== Proteome of mouse bone marrow cells from the skull and other bones [1-264 of 2646] ==

Bone marrow cells were collected from the calvaria (skull cap) and from several other bones of mice, some of which had acute brain injury such as stroke. Here all samples are pooled into one list. The calvaria marrow is of special interest because channels through the skull link it directly to the meninges, letting immune cells move from the marrow toward the brain's coverings.

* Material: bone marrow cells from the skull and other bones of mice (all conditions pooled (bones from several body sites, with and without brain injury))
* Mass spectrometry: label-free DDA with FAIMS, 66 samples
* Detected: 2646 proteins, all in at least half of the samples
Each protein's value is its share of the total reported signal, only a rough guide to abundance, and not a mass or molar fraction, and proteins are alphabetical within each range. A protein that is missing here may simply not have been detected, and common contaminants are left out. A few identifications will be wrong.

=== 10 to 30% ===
gene	protein name
Hba	Hemoglobin subunit alpha
Hbb-bs	Beta-globin

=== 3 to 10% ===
symbol	protein name
Actg1/Actb	Actin, cytoplasmic 2
S100a8	Protein S100-A8
S100a9	Protein S100-A9

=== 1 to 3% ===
gene	protein
Chil3	Chitinase-like protein 3
H4c1	Histone H4
Ltf	Lactotransferrin
Myh9	Myosin-9

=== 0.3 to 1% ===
gene name	protein name
Aco2	Aconitate hydratase, mitochondrial
Alb	Albumin
Aldoa	Fructose-bisphosphate aldolase A
Anxa1	Annexin A1
Atp5f1a	ATP synthase F(1) complex subunit alpha, mitochondrial
Atp5f1b	ATP synthase F(1) complex catalytic subunit beta, mitochondrial
Ca2	Carbonic anhydrase 2
Calr	Calreticulin
Eef1a1	Elongation factor 1-alpha 1
Eef2	Elongation factor 2
Eno1	Alpha-enolase
Flna	Filamin-A
Gpi	Glucose-6-phosphate isomerase
H1-4	Histone H1.4
Hnrnpa2b1	Heterogeneous nuclear ribonucleoproteins A2/B1
Hsp90ab1	Heat shock protein HSP 90-beta
Hspa8	Heat shock cognate 71 kDa protein
Lcp1	Plastin-2
Mdh2	Malate dehydrogenase, mitochondrial
Mpo	Myeloperoxidase
Ngp	Neutrophilic granule protein
Pkm	Pyruvate kinase PKM
Slc25a5	ADP/ATP translocase 2
Tkt	Transketolase
Tln1	Talin-1
Vim	Vimentin

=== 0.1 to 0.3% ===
gene name	name
Actn1	Alpha-actinin-1
Actn3	Alpha-actinin-3
Actn4	Alpha-actinin-4
Actr3	Actin-related protein 3
Aldh2	Aldehyde dehydrogenase, mitochondrial
Anxa2	Annexin A2
Arhgdib	Rho GDP-dissociation inhibitor 2
Blvrb	Flavin reductase (NADPH)
C3	Complement C3
Ca1	Carbonic anhydrase 1
Canx	Calnexin
Cap1	Adenylyl cyclase-associated protein 1
Cd177	CD177 antigen
Cfl1	Cofilin-1
Cltc	Clathrin heavy chain 1
Coro1a	Coronin-1A
Cotl1	Coactosin-like protein
Cox4i1	Cytochrome c oxidase subunit 4 isoform 1, mitochondrial
Ctsb	Cathepsin B
Ctsg	Cathepsin G
Eif5a/Eif5a2	Eukaryotic translation initiation factor 5A-1
Elane	Neutrophil elastase
Epx	Eosinophil peroxidase
Ftl1	Ferritin light chain 1
G6pdx	Glucose-6-phosphate 1-dehydrogenase X
Got2	Aspartate aminotransferase, mitochondrial
Gstm1	Glutathione S-transferase Mu 1
Hmgb1	High mobility group protein B1
Hmgb2	High mobility group protein B2
Hnrnpa3	Heterogeneous nuclear ribonucleoprotein A3
Hnrnpk	Heterogeneous nuclear ribonucleoprotein K
Hnrnpu	Heterogeneous nuclear ribonucleoprotein U
Hp	Haptoglobin
Hsp90aa1	Heat shock protein HSP 90-alpha
Hsp90b1	Endoplasmin
Hspa5	Endoplasmic reticulum chaperone BiP
Hspd1	60 kDa heat shock protein, mitochondrial
Iqgap1	Ras GTPase-activating-like protein IQGAP1
Itgam	Integrin alpha-M
Itgb2	Integrin beta-2
Lcn2	Neutrophil gelatinase-associated lipocalin
Ldha	L-lactate dehydrogenase A chain
Lmnb1	Lamin-B1
Lta4h	Leukotriene A-4 hydrolase
Macroh2a1	Core histone macro-H2A.1
Mmp9	Matrix metalloproteinase-9
Msn	Moesin
Myh8	Myosin-8
Myl1	Myosin light chain 1/3, skeletal muscle isoform
Myl6	Myosin light polypeptide 6
Ncl	Nucleolin
P4hb	Protein disulfide-isomerase
Pdia3	Protein disulfide-isomerase A3
Pfn1	Profilin-1
Pgam1	Phosphoglycerate mutase 1
Pgam2	Phosphoglycerate mutase 2
Pgd	6-phosphogluconate dehydrogenase, decarboxylating
Pgk1	Phosphoglycerate kinase 1
Pglyrp1	Peptidoglycan recognition protein 1
Ppia	Peptidyl-prolyl cis-trans isomerase A
Prdx2	Peroxiredoxin-2
Prdx5	Peroxiredoxin-5, mitochondrial
Prdx6	Peroxiredoxin-6
Prtn3	Myeloblastin
Ptbp1	Polypyrimidine tract-binding protein 1
Ran	GTP-binding nuclear protein Ran
Rps12	Small ribosomal subunit protein eS12
Rps27a/Uba52	Ubiquitin-ribosomal protein eS31 fusion protein
Slc25a4	ADP/ATP translocase 1
Sod1	Superoxide dismutase [Cu-Zn]
Spta1	Spectrin alpha chain, erythrocytic 1
Sptan1	Spectrin alpha chain, non-erythrocytic 1
Sptbn1	Spectrin beta chain, non-erythrocytic 1
Stam	Signal transducing adapter molecule 1
Taldo1	Transaldolase
Tpi1	Triosephosphate isomerase
Ttn	Titin
Txn	Thioredoxin
Vcp	Transitional endoplasmic reticulum ATPase
Wdr1	WD repeat-containing protein 1
Ywhae	14-3-3 protein epsilon
Ywhaz	14-3-3 protein zeta/delta

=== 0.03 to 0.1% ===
gene name	name
Acadl	Long-chain specific acyl-CoA dehydrogenase, mitochondrial
Actn2	Alpha-actinin-2
Actr2	Actin-related protein 2
Adpgk	ADP-dependent glucokinase
Ahnak	AHNAK nucleoprotein
Ahsp	Alpha-hemoglobin-stabilizing protein
Anxa3	Annexin A3
Anxa5	Annexin A5
Anxa6	Annexin A6
Arpc1b	Actin-related protein 2/3 complex subunit 1B
Arpc2	Actin-related protein 2/3 complex subunit 2
Arpc4	Actin-related protein 2/3 complex subunit 4
Atp1a1	Sodium/potassium-transporting ATPase subunit alpha-1
Atp2a1	Sarcoplasmic/endoplasmic reticulum calcium ATPase 1
Atp5pd	ATP synthase peripheral stalk subunit d, mitochondrial
Capza2	F-actin-capping protein subunit alpha-2
Cat	Catalase
Cct3	T-complex protein 1 subunit gamma
Cct5	T-complex protein 1 subunit epsilon
Cct6a	T-complex protein 1 subunit zeta
Cd44	CD44 antigen
Ckap4	Cytoskeleton-associated protein 4
Clic1	Chloride intracellular channel protein 1
Col1a1	Collagen alpha-1(I) chain
Col1a2	Collagen alpha-2(I) chain
Cox5b	Cytochrome c oxidase subunit 5B, mitochondrial
Cox6b1	Cytochrome c oxidase subunit 6B1
Cox6c	Cytochrome c oxidase subunit 6C
Cpox	Oxygen-dependent coproporphyrinogen-III oxidase, mitochondrial
Cs	Citrate synthase, mitochondrial
Cybb	NADPH oxidase 2
Cyc1	Cytochrome c1, heme protein, mitochondrial
Ddx39b	Spliceosome RNA helicase Ddx39b
Ddx5	Probable ATP-dependent RNA helicase DDX5
Dhx9	ATP-dependent RNA helicase A
Dpysl2	Dihydropyrimidinase-related protein 2
Dync1h1	Cytoplasmic dynein 1 heavy chain 1
Eif4a1	Eukaryotic initiation factor 4A-I
Etfa	Electron transfer flavoprotein subunit alpha, mitochondrial
Fn1	Fibronectin
Fth1	Ferritin heavy chain
Gatd3	Glutamine amidotransferase-like class 1 domain-containing protein 3, mitochondrial
Gdi2	Rab GDP dissociation inhibitor beta
Glud1	Glutamate dehydrogenase 1, mitochondrial
Gm20425	
Grn	Progranulin
Gsn	Gelsolin
Gsr	Glutathione reductase, mitochondrial
H1-5	Histone H1.5
H2az2/H2az1	Histone H2A.V
Hadha	Trifunctional enzyme subunit alpha, mitochondrial
Hcls1	Hematopoietic lineage cell-specific protein
Hmgn2	Non-histone chromosomal protein HMG-17
Hnrnpa1	Heterogeneous nuclear ribonucleoprotein A1
Hnrnpl	Heterogeneous nuclear ribonucleoprotein L
Hnrnpm	Heterogeneous nuclear ribonucleoprotein M
Hspa4	Heat shock 70 kDa protein 4
Idh2	Isocitrate dehydrogenase [NADP], mitochondrial
Idh3a	Isocitrate dehydrogenase [NAD] subunit alpha, mitochondrial
Immt	MICOS complex subunit Mic60
Kpnb1	Importin subunit beta-1
Lgals1	Galectin-1
Lgals3	Galectin-3
Lmna	Prelamin-A/C
Lsp1	Lymphocyte-specific protein 1
Lyz2	Lysozyme C-2
Mb	Myoglobin
Mdh1	Malate dehydrogenase, cytoplasmic
Mif	Macrophage migration inhibitory factor
Mki67	Proliferation marker protein Ki-67
Myh2	Myosin-2
Myl11	Myosin regulatory light chain 11
Ncf1	Neutrophil cytosol factor 1
Nme2	Nucleoside diphosphate kinase B
Npm1	Nucleophosmin
Numa1	Nuclear mitotic apparatus protein 1
Pa2g4	Proliferation-associated protein 2G4
Pabpc1	Polyadenylate-binding protein 1
Pcbp1	Poly(rC)-binding protein 1
Pcna	Proliferating cell nuclear antigen
Pdha1	Pyruvate dehydrogenase E1 component subunit alpha, somatic form, mitochondrial
Pdia4	Protein disulfide-isomerase A4
Pdia6	Protein disulfide-isomerase A6
Pebp1	Phosphatidylethanolamine-binding protein 1
Phb2	Prohibitin-2
Pnp	Purine nucleoside phosphorylase
Ppp1ca	Serine/threonine-protein phosphatase PP1-alpha catalytic subunit
Ppp2r1a	Serine/threonine-protein phosphatase 2A 65 kDa regulatory subunit A alpha isoform
Prdx1	Peroxiredoxin-1
Prdx3	Thioredoxin-dependent peroxide reductase, mitochondrial
Prg2	Bone marrow proteoglycan
Psap	Prosaposin
Ptpn6	Tyrosine-protein phosphatase non-receptor type 6
Ptprc	Receptor-type tyrosine-protein phosphatase C
Pvalb	Parvalbumin alpha
Pygl	Glycogen phosphorylase, liver form
Pygm	Glycogen phosphorylase, muscle form
Rack1	Small ribosomal subunit protein RACK1
Rbbp4	Histone-binding protein RBBP4
Rbm3	RNA-binding protein 3
Rhoa	Transforming protein RhoA
Rpl10a	Large ribosomal subunit protein uL1
Rpl12	Large ribosomal subunit protein uL11
Rpl17	Large ribosomal subunit protein uL22
Rpl18a	Large ribosomal subunit protein eL20
Rpl23a	Large ribosomal subunit protein uL23
Rpl3	Large ribosomal subunit protein uL3
Rpl7	Large ribosomal subunit protein uL30
Rpl7a	Large ribosomal subunit protein eL8
Rplp2	Large ribosomal subunit protein P2
Rpn1	Dolichyl-diphosphooligosaccharide--protein glycosyltransferase subunit 1
Rps10	Small ribosomal subunit protein eS10
Rps15a	Small ribosomal subunit protein uS8
Rps18	Small ribosomal subunit protein uS13
Rps19	Small ribosomal subunit protein eS19
Rps20	Small ribosomal subunit protein uS10
Rps3	Small ribosomal subunit protein uS3
Rps3a	Small ribosomal subunit protein eS1
Rps4x	Small ribosomal subunit protein eS4
Rps9	Small ribosomal subunit protein uS4
Rpsa	Small ribosomal subunit protein uS2
S100a11	Protein S100-A11
Sdha	Succinate dehydrogenase [ubiquinone] flavoprotein subunit, mitochondrial
Serbp1	SERPINE1 mRNA-binding protein 1
Sfpq	Splicing factor, proline- and glutamine-rich
Slc25a12	Electrogenic aspartate/glutamate antiporter SLC25A12, mitochondrial
Slc4a1	Band 3 anion transport protein
Sptb	Spectrin beta chain, erythrocytic
Stip1	Stress-induced-phosphoprotein 1
Stmn1	Stathmin
Sun2	SUN domain-containing protein 2
Syne1	Nesprin-1
Tagln2	Transgelin-2
Tfrc	Transferrin receptor protein 1
Tmsb4x	Thymosin beta-4
Tnnt3	Troponin T, fast skeletal muscle
Tpt1	Translationally-controlled tumor protein
Trim28	Transcription intermediary factor 1-beta
Tubb5	Tubulin beta-5 chain
Tufm	Elongation factor Tu, mitochondrial
Uba1	Ubiquitin-like modifier-activating enzyme 1
Ube2l3	Ubiquitin-conjugating enzyme E2 L3
Uqcrc1	Cytochrome b-c1 complex subunit 1, mitochondrial
Uqcrc2	Cytochrome b-c1 complex subunit 2, mitochondrial
Uqcrfs1	Cytochrome b-c1 complex subunit Rieske, mitochondrial
Uqcrh	Cytochrome b-c1 complex subunit 6, mitochondrial
Vcl	Vinculin

Neutrophil and myeloid granule proteins rank near the top, including S100-A8 and S100-A9, chitinase-like protein 3, lactotransferrin, myeloperoxidase and neutrophilic granule protein, which fits the large granulocyte compartment of marrow. The hemoglobin subunits at the very top reflect developing red cells and blood, and albumin likely comes from plasma in the preparations.